Title: Os02g0510100 protein (Os02g0510100) in Oryza sativa [A0A8J8YDN3]

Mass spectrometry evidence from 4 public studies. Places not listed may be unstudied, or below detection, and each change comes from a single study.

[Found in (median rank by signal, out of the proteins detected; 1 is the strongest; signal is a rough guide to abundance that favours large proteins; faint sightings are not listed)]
- seed	no. 1400 of 6000 (1 study)
- leaf	no. 4700 of 7700 (4 studies, 1600 to 7200)

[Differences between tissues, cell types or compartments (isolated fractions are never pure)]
- Oryza sativa; seed vs leaf: 6.1x higher (n=3)